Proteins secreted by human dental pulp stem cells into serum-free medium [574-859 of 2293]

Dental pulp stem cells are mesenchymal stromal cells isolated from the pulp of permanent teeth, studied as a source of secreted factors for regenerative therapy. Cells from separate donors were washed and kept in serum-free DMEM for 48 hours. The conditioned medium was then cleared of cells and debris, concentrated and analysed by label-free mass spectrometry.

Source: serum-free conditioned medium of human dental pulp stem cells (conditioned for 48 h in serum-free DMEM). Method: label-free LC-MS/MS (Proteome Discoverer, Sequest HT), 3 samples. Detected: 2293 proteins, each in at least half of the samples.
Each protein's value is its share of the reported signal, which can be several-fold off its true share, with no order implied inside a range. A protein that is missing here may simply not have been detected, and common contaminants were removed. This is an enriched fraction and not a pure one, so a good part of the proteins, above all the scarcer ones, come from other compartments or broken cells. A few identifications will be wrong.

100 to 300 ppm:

| symbol | name | known location |
| --- | --- | --- |
| AP2A1 | AP-2 complex subunit alpha-1 | cell membrane and membrane |
| APEH | Acylamino-acid-releasing enzyme | cytoplasm |
| CAPRIN1 | Caprin-1 | cytoplasm and cytoplasmic ribonucleoprotein granule |
| CAVIN1 | Caveolae-associated protein 1 | membrane and caveola |
| COPA | Coatomer subunit alpha | cytoplasm and Golgi |
| CPXM2 | Inactive carboxypeptidase-like protein X2 | secreted |
| CTSL | Procathepsin L | lysosome and apical cell membrane |
| DCTN2 | Dynactin subunit 2 | cytoplasm and cytoskeleton |
| DLD | Dihydrolipoyl dehydrogenase, mitochondrial | mitochondrion and nucleus |
| EEA1 | Early endosome antigen 1 | cytoplasm and early endosome membrane |
| ENSEMBL:ENSBTAP00000014147 | (Bos taurus) 12 kDa protein |  |
| ENSEMBL:ENSBTAP00000023402 | (Bos taurus) 46 kDa protein |  |
| PPP1R14B | Protein phosphatase 1 regulatory subunit 14B | cytoplasm |
| PRKAR1A | cAMP-dependent protein kinase type I-alpha regulatory subunit | cell membrane |
| PROCR | Endothelial protein C receptor | membrane |
| PSG5 | Pregnancy-specific beta-1-glycoprotein 5 | secreted |
| REXO2 | Oligoribonuclease, mitochondrial | mitochondrion and cytoplasm |
| SDC4 | Syndecan-4 | membrane and secreted |
| SIAE | Sialate O-acetylesterase | lysosome and cytoplasm |
| SNRPD3 | Small nuclear ribonucleoprotein Sm D3 | cytoplasm and cytosol |
| SRI | Sorcin | cytoplasm and sarcoplasmic reticulum membrane |
| VCAM1 | Vascular cell adhesion protein 1 | cell membrane and secreted |
| WARS1 | Tryptophan--tRNA ligase, cytoplasmic | cytoplasm |

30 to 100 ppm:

| symbol | name | known location |
| --- | --- | --- |
| AARS1 | Alanine--tRNA ligase, cytoplasmic | cytoplasm and nucleus |
| ABHD14B | Putative protein-lysine deacylase ABHD14B | cytoplasm and nucleus |
| ACAT2 | Acetyl-CoA acetyltransferase, cytosolic | cytoplasm and cytosol |
| ACOT7 | Cytosolic acyl coenzyme A thioester hydrolase | cytoplasm and cytosol |
| ACTC1 | Actin, alpha cardiac muscle 1 | cytoplasm and cytoskeleton |
| ACTR1A | Alpha-centractin | cytoplasm and cytoskeleton |
| ADAMTS7 | A disintegrin and metalloproteinase with thrombospondin motifs 7 | secreted and extracellular space |
| ADSL | Adenylosuccinate lyase |  |
| AHCY | Adenosylhomocysteinase | cytoplasm and melanosome |
| AHSA1 | Activator of 90 kDa heat shock protein ATPase homolog 1 | cytoplasm and cytosol |
| AK1 | Adenylate kinase isoenzyme 1 | cytoplasm |
| AK2 | Adenylate kinase 2, mitochondrial | mitochondrion |
| AKAP12 | A-kinase anchor protein 12 | cytoplasm and cell cortex |
| ALAD | Delta-aminolevulinic acid dehydratase | cytoplasm and cytosol |
| ALYREF | THO complex subunit 4 | nucleus and cytoplasm |
| ANG | Angiogenin | secreted and nucleus |
| ANGPTL2 | Angiopoietin-related protein 2 | secreted |
| AOC3 | Amine oxidase [copper-containing] 3 | cell membrane |
| AP2M1 | AP-2 complex subunit mu | cell membrane and membrane |
| ARPC1A | Actin-related protein 2/3 complex subunit 1A | cytoplasm and cytoskeleton |
| ARPC5 | Actin-related protein 2/3 complex subunit 5 | cytoplasm and cytoskeleton |
| ATIC | Bifunctional purine biosynthesis protein ATIC | cytoplasm and cytosol |
| ATOX1 | Copper transport protein ATOX1 |  |
| BCAT1 | Branched-chain-amino-acid aminotransferase, cytosolic | cytoplasm |
| BST1 | ADP-ribosyl cyclase/cyclic ADP-ribose hydrolase 2 | cell membrane |
| BTD | Biotinidase | secreted and extracellular space |
| C1RL | Complement C1r subcomponent-like protein | secreted |
| CANT1 | Soluble calcium-activated nucleotidase 1 | endoplasmic reticulum and Golgi |
| CAPN1 | Calpain-1 catalytic subunit | cytoplasm and cell membrane |
| CAPZA2 | F-actin-capping protein subunit alpha-2 |  |
| CARS1 | Cysteine--tRNA ligase, cytoplasmic | cytoplasm |
| CAT | Catalase | peroxisome |
| CBX1 | Chromobox protein homolog 1 | nucleus |
| CD59 | CD59 glycoprotein | cell membrane and secreted |
| CDH2 | Cadherin-2 | cell membrane and sarcolemma |
| CDV3 | Protein CDV3 homolog | cytoplasm |
| CENPE | Centromere-associated protein E | chromosome and centromere |
| CHID1 | Chitinase domain-containing protein 1 | secreted and lysosome |
| CHST3 | Carbohydrate sulfotransferase 3 | Golgi |
| CLTA | Clathrin light chain A | cytoplasmic vesicle membrane and membrane |
| CMPK1 | UMP-CMP kinase | nucleus and cytoplasm |
| CNPY2 | Protein canopy homolog 2 | endoplasmic reticulum |
| COPB2 | Coatomer subunit beta' | cytoplasm and cytosol |
| COPG1 | Coatomer subunit gamma-1 | cytoplasm and Golgi |
| COPS2 | COP9 signalosome complex subunit 2 | cytoplasm and nucleus |
| COPS4 | COP9 signalosome complex subunit 4 | cytoplasm and nucleus |
| COPS5 | COP9 signalosome complex subunit 5 | cytoplasm and cytosol |
| CPA4 | Carboxypeptidase A4 | secreted |
| CPPED1 | Serine/threonine-protein phosphatase CPPED1 | cytoplasm |
| CPQ | Carboxypeptidase Q | endoplasmic reticulum and Golgi |
| CRABP2 | Cellular retinoic acid-binding protein 2 | cytoplasm and endoplasmic reticulum |
| CRTAP | Cartilage-associated protein | secreted and extracellular space |
| CTSA | Lysosomal protective protein | lysosome |
| CTSC | Dipeptidyl peptidase 1 | lysosome |
| CTSF | Cathepsin F | lysosome |
| CTTN | Src substrate cortactin | cytoplasm and cytoskeleton |
| CYTL1 | Cytokine-like protein 1 | secreted |
| CZIB | CXXC motif containing zinc binding protein |  |
| DCTN1 | Dynactin subunit 1 | cytoplasm and cytoskeleton |
| DHX9 | ATP-dependent RNA helicase A | nucleus and nucleoplasm |
| DNAJC3 | DnaJ homolog subfamily C member 3 | endoplasmic reticulum |
| DNAJC8 | DnaJ homolog subfamily C member 8 | nucleus |
| DNASE2 | Deoxyribonuclease-2-alpha | lysosome |
| DPP3 | Dipeptidyl peptidase 3 | cytoplasm and cytosol |
| EDF1 | Endothelial differentiation-related factor 1 | cytoplasm and nucleus |
| EHD1 | EH domain-containing protein 1 | recycling endosome membrane and early endosome membrane |
| EIF2S3 | Eukaryotic translation initiation factor 2 subunit 3 | cytoplasm and cytosol |
| EIF3G | Eukaryotic translation initiation factor 3 subunit G | cytoplasm and nucleus |
| EIF3I | Eukaryotic translation initiation factor 3 subunit I | cytoplasm |
| EIF4B | Eukaryotic translation initiation factor 4B |  |
| ELOB | Elongin-B | nucleus |
| ELOC | Elongin-C | nucleus |
| ENSEMBL:ENSBTAP00000006074 | (Bos taurus) 81 kDa protein |  |
| ENSEMBL:ENSBTAP00000023055 | (Bos taurus) 68 kDa protein |  |
| ENSEMBL:ENSBTAP00000031900 | (Bos taurus) 121 kDa protein |  |
| ENSEMBL:ENSBTAP00000032840 | (Bos taurus) similar to apolipoprotein B, partial |  |
| EPRS1 | Bifunctional glutamate/proline--tRNA ligase | cytoplasm and cytosol |
| ERAP1 | Endoplasmic reticulum aminopeptidase 1 | endoplasmic reticulum |
| ERP29 | Endoplasmic reticulum resident protein 29 | endoplasmic reticulum and melanosome |
| ESD | S-formylglutathione hydrolase | cytoplasm and cytoplasmic vesicle |
| ETF1 | Eukaryotic peptide chain release factor subunit 1 | cytoplasm |
| EXTL2 | Exostosin-like 2 | endoplasmic reticulum and secreted |
| FAH | Fumarylacetoacetase |  |
| FBLN2 | Fibulin-2 | secreted and extracellular space |
| FBLN7 | Fibulin-7 | secreted and extracellular space |
| FBN3 | Fibrillin-3 | secreted and extracellular space |
| FDPS | Farnesyl pyrophosphate synthase | cytoplasm |
| FERMT2 | Fermitin family homolog 2 | cytoplasm and cell cortex |
| FKBP4 | Peptidyl-prolyl cis-trans isomerase FKBP4 | cytoplasm and cytosol |
| FMOD | Fibromodulin | secreted and extracellular space |
| FUBP1 | Far upstream element-binding protein 1 | nucleus |
| FUCA2 | Plasma alpha-L-fucosidase | secreted |
| FUS | RNA-binding protein FUS | nucleus |
| GALNT7 | N-acetylgalactosaminyltransferase 7 | Golgi |
| GAS1 | Growth arrest-specific protein 1 | cell membrane |
| GBP1 | Guanylate-binding protein 1 | cytoplasmic vesicle membrane and Golgi |
| GLG1 | Golgi apparatus protein 1 | Golgi and cytoplasm |
| GLOD4 | Glyoxalase domain-containing protein 4 | mitochondrion |
| GLRX3 | Glutaredoxin-3 | cytoplasm and cytosol |
| GM2A | Ganglioside GM2 activator | lysosome |
| GMFB | Glia maturation factor beta |  |
| GNPDA1 | Glucosamine-6-phosphate deaminase 1 | cytoplasm |
| GNPTG | N-acetylglucosamine-1-phosphotransferase subunit gamma | secreted and Golgi |
| GNS | N-acetylglucosamine-6-sulfatase | lysosome |
| GOLM1 | Golgi membrane protein 1 | Golgi |
| GRB2 | Growth factor receptor-bound protein 2 | nucleus and cytoplasm |
| HEBP2 | Heme-binding protein 2 | cytoplasm and mitochondrion |
| HGF | Hepatocyte growth factor |  |
| HK1 | Hexokinase-1 | mitochondrion and cytoplasm |
| HMGB2 | High mobility group protein B2 | nucleus and chromosome |
| HNRNPDL | Heterogeneous nuclear ribonucleoprotein D-like | nucleus and cytoplasm |
| HNRNPF | Heterogeneous nuclear ribonucleoprotein F | nucleus and nucleoplasm |
| HNRNPR | Heterogeneous nuclear ribonucleoprotein R | nucleus and microsome |
| HNRNPU | Heterogeneous nuclear ribonucleoprotein U | nucleus and chromosome |
| HPRT1 | Hypoxanthine-guanine phosphoribosyltransferase | cytoplasm |
| HSPA13 | Heat shock 70 kDa protein 13 | microsome and endoplasmic reticulum |
| HSPA9 | Stress-70 protein, mitochondrial | mitochondrion and nucleus |
| HYOU1 | Hypoxia up-regulated protein 1 | endoplasmic reticulum |
| IFI30 | Gamma-interferon-inducible lysosomal thiol reductase | secreted and lysosome |
| IGF2R | Cation-independent mannose-6-phosphate receptor | Golgi and endosome membrane |
| IL6ST | Interleukin-6 receptor subunit beta | cell membrane and secreted |
| ILF2 | Interleukin enhancer-binding factor 2 | nucleus and nucleolus |
| ITM2B | Integral membrane protein 2B | Golgi and cell membrane |
| KARS1 | Lysine--tRNA ligase | cytoplasm and cytosol |
| KHDRBS1 | KH domain-containing, RNA-binding, signal transduction-associated protein 1 | nucleus and cytoplasm |
| KHSRP | Far upstream element-binding protein 2 | nucleus and cytoplasm |
| KTN1 | Kinectin | endoplasmic reticulum |
| LAMP2 | Lysosome-associated membrane glycoprotein 2 | lysosome and endosome membrane |
| LMAN1 | Protein ERGIC-53 | endoplasmic reticulum and Golgi |
| LMO7 | LIM domain only protein 7 |  |
| LOXL1 | Lysyl oxidase homolog 1 | secreted and extracellular space |
| LRRC59 | Leucine-rich repeat-containing protein 59 | microsome membrane and endoplasmic reticulum |
| MANF | Mesencephalic astrocyte-derived neurotrophic factor | secreted and endoplasmic reticulum |
| MAP1LC3B | Microtubule-associated protein 1 light chain 3 beta | cytoplasmic vesicle and autophagosome membrane |
| MAPK1 | Mitogen-activated protein kinase 1 | cytoplasm and cytoskeleton |
| MARCKS | Myristoylated alanine-rich C-kinase substrate | cell membrane and cytoplasm |
| MAT2A | S-adenosylmethionine synthase isoform type-2 |  |
| METRNL | Meteorin-like protein | secreted |
| MGAT1 | Alpha-1,3-mannosyl-glycoprotein 2-beta-N-acetylglucosaminyltransferase | Golgi and cytoplasm |
| MGAT5 | Alpha-1,6-mannosylglycoprotein 6-beta-N-acetylglucosaminyltransferase A | Golgi and secreted |
| MYL9 | Myosin regulatory light polypeptide 9 | cytoplasm and cytoskeleton |
| MYOF | Myoferlin | cell membrane and nucleus |
| NACA | Nascent polypeptide-associated complex subunit alpha | cytoplasm and nucleus |
| NAP1L1 | Nucleosome assembly protein 1-like 1 | nucleus and melanosome |
| NARS1 | Asparagine--tRNA ligase, cytoplasmic | cytoplasm |
| NASP | Nuclear autoantigenic sperm protein | cytoplasm and nucleus |
| NECTIN2 | Nectin-2 | cell membrane |
| NENF | Neudesin | secreted and extracellular space |
| NFASC | Neurofascin | cell membrane and cell junction |
| NID2 | Nidogen-2 | secreted and extracellular space |
| NONO | Non-POU domain-containing octamer-binding protein | nucleus and nucleolus |
| NPTX1 | Neuronal pentraxin-1 | secreted and cytoplasmic vesicle |
| NQO1 | NAD(P)H dehydrogenase [quinone] 1 | cytoplasm and cytosol |
| NRP2 | Neuropilin-2 | membrane and secreted |
| NT5E | 5'-nucleotidase | cell membrane |
| NUDT5 | ADP-sugar pyrophosphatase | nucleus |
| OAF | Out at first protein homolog |  |
| OLA1 | Obg-like ATPase 1 | cytoplasm and nucleus |
| OMD | Osteomodulin | secreted and extracellular space |
| P4HA1 | Prolyl 4-hydroxylase subunit alpha-1 | endoplasmic reticulum |
| PAFAH1B2 | Platelet-activating factor acetylhydrolase IB subunit alpha2 | cytoplasm |
| PALM2AKAP2 | PALM2-AKAP2 fusion protein | apical cell membrane |
| PAPPA | Pappalysin-1 | secreted |
| PARP1 | Poly [ADP-ribose] polymerase 1 | chromosome and nucleus |
| PCDH18 | Protocadherin-18 | cell membrane |
| PCDHGC3 | Protocadherin gamma-C3 | cell membrane |
| PDAP1 | 28 kDa heat- and acid-stable phosphoprotein |  |
| PDCD5 | Programmed cell death protein 5 |  |
| PDGFRB | Platelet-derived growth factor receptor beta | cell membrane and cytoplasmic vesicle |
| PDGFRL | Platelet-derived growth factor receptor-like protein | secreted |
| PDLIM7 | PDZ and LIM domain protein 7 | cytoplasm and cytoskeleton |
| PEA15 | Astrocytic phosphoprotein PEA-15 | cytoplasm |
| PFDN2 | Prefoldin subunit 2 | nucleus and cytoplasm |
| PGF | Placenta growth factor | secreted |
| PGM1 | Phosphoglucomutase-1 | cytoplasm |
| PGM2 | Phosphopentomutase | cytoplasm and cytosol |
| PHPT1 | 14 kDa phosphohistidine phosphatase | cytoplasm |
| PITPNB | Phosphatidylinositol transfer protein beta isoform | Golgi and endoplasmic reticulum |
| PLXDC2 | Plexin domain-containing protein 2 | membrane |
| PLXNB2 | Plexin-B2 | cell membrane |
| PNP | Purine nucleoside phosphorylase | cytoplasm |
| PPA1 | Inorganic pyrophosphatase | cytoplasm |
| PPIC | Peptidyl-prolyl cis-trans isomerase C | cytoplasm |
| PRDX5 | Peroxiredoxin-5, mitochondrial | mitochondrion and cytoplasm |
| PRELP | Prolargin | secreted and extracellular space |
| PRMT1 | Protein arginine N-methyltransferase 1 | nucleus and nucleoplasm |
| PRSS12 | Neurotrypsin | secreted |
| PSMB7 | Proteasome subunit beta type-7 | cytoplasm and nucleus |
| PTGDS | Prostaglandin-H2 D-isomerase | rough endoplasmic reticulum and nucleus |
| PTGR1 | Prostaglandin reductase 1 | cytoplasm |
| PTK7 | Inactive tyrosine-protein kinase 7 | membrane and cell junction |
| PTPRS | Receptor-type tyrosine-protein phosphatase S | cell membrane and cell projection |
| PVR | Poliovirus receptor | cell membrane and secreted |
| PYGB | Glycogen phosphorylase, brain form |  |
| RAB11B | Ras-related protein Rab-11B | recycling endosome membrane and cytoplasmic vesicle |
| RANBP1 | Ran-specific GTPase-activating protein |  |
| RBBP7 | Histone-binding protein RBBP7 | nucleus |
| RBM3 | RNA-binding protein 3 | nucleus and cytoplasm |
| RBM8A | RNA-binding protein 8A | nucleus and cytoplasm |
| RECK | Reversion-inducing cysteine-rich protein with Kazal motifs | cell membrane |
| RGMB | Repulsive guidance molecule B | cell membrane and membrane raft |
| RHOA | Transforming protein RhoA | cell membrane and cytoplasm |
| RO60 | RNA-binding protein RO60 | cytoplasm |
| RPL27 | Large ribosomal subunit protein eL27 | cytoplasm and cytosol |
| RPS10 | Small ribosomal subunit protein eS10 | cytoplasm and nucleus |
| RPS11 | Small ribosomal subunit protein uS17 | cytoplasm and nucleus |
| RPS15A | Small ribosomal subunit protein uS8 | cytoplasm and nucleus |
| RPS18 | Small ribosomal subunit protein uS13 | cytoplasm |
| RPS2 | Small ribosomal subunit protein uS5 | cytoplasm and nucleus |
| RPS21 | Small ribosomal subunit protein eS21 | cytoplasm and cytosol |
| RPS3A | Small ribosomal subunit protein eS1 | cytoplasm and nucleus |
| RPS4X | Small ribosomal subunit protein eS4, X isoform | cytoplasm and nucleus |
| RPS9 | Small ribosomal subunit protein uS4 | cytoplasm and nucleus |
| RTRAF | RNA transcription, translation and transport factor protein | nucleus and cytoplasm |
| RUVBL2 | RuvB-like 2 | nucleus and nucleoplasm |
| S100A4 | Protein S100-A4 | secreted and nucleus |
| SDC2 | Syndecan-2 | membrane |
| SDCBP | Syntenin-1 | cell junction and focal adhesion |
| SEC23A | Protein transport protein Sec23A | cytoplasmic vesicle and copii-coated vesicle membrane |
| SEMA5A | Semaphorin-5A | membrane |
| SF3A1 | Splicing factor 3A subunit 1 | nucleus |
| SF3B2 | Splicing factor 3B subunit 2 | nucleus |
| SFRP4 | Secreted frizzled-related protein 4 | secreted |
| SH3BGRL | Adapter SH3BGRL | cytoplasm and cytosol |
| SKP1 | S-phase kinase-associated protein 1 |  |
| SLC38A10 | Solute carrier family 38 member 10 | membrane |
| SMS | Spermine synthase |  |
| SNRNP200 | U5 small nuclear ribonucleoprotein 200 kDa helicase | nucleus |
| SNRPD2 | Small nuclear ribonucleoprotein Sm D2 | cytoplasm and cytosol |
| SNRPE | Small nuclear ribonucleoprotein E | cytoplasm and cytosol |
| SNRPG | Small nuclear ribonucleoprotein G | cytoplasm and cytosol |
| SRP9 | Signal recognition particle 9 kDa protein | cytoplasm |
| SRPX2 | Sushi repeat-containing protein SRPX2 | secreted and cytoplasm |
| SRSF1 | Serine/arginine-rich splicing factor 1 | cytoplasm and nucleus |
| SSB | Lupus La protein | nucleus |
| STAM | Signal transducing adapter molecule 1 | cytoplasm and early endosome membrane |
| SUB1 | Activated RNA polymerase II transcriptional coactivator p15 | nucleus |
| SUMF2 | Inactive C-alpha-formylglycine-generating enzyme 2 | endoplasmic reticulum |
| SUMO3 | Small ubiquitin-related modifier 3 | cytoplasm and nucleus |
| TARS1 | Threonine--tRNA ligase 1, cytoplasmic | cytoplasm |
| TFPI | Tissue factor pathway inhibitor | secreted and microsome membrane |
| TGFBR3 | Transforming growth factor beta receptor type 3 | cell membrane and secreted |
| TMOD3 | Tropomodulin-3 | cytoplasm and cytoskeleton |
| TMPO | Lamina-associated polypeptide 2, isoforms beta/gamma | nucleus and cytoplasm |
| TNFRSF12A | Tumor necrosis factor receptor superfamily member 12A | membrane |
| TP53I3 | Quinone oxidoreductase PIG3 |  |
| TPP2 | Tripeptidyl-peptidase 2 | cytoplasm and nucleus |
| TSN | Translin | cytoplasm and nucleus |
| TUBA1C | Tubulin alpha-1C chain | cytoplasm and cytoskeleton |
| TWF1 | Twinfilin-1 | cytoplasm and cytoskeleton |
| TXNL1 | Thioredoxin-like protein 1 | cytoplasm and nucleus |
| UBE2I | SUMO-conjugating enzyme UBC9 | nucleus and cytoplasm |
| UFM1 | Ubiquitin-fold modifier 1 | nucleus and cytoplasm |
| USP14 | Ubiquitin carboxyl-terminal hydrolase 14 | cytoplasm and cell membrane |
| USP5 | Ubiquitin carboxyl-terminal hydrolase 5 | cytoplasm and stress granule |
| VAMP3 | Vesicle-associated membrane protein 3 | early endosome membrane and recycling endosome membrane |
| VAPA | Vesicle-associated membrane protein-associated protein A | endoplasmic reticulum and cell membrane |
| VASP | Vasodilator-stimulated phosphoprotein | cytoplasm and cytoskeleton |
| VEGFA | Vascular endothelial growth factor A, long form | cytoplasm and nucleus |
| VIT | Vitrin | secreted and extracellular space |
| WNT5A | Protein Wnt-5a | secreted and extracellular space |
| YBX1 | Y-box-binding protein 1 | cytoplasm and nucleus |
| ZNF185 | Zinc finger protein 185 | cytoplasm and cytoskeleton |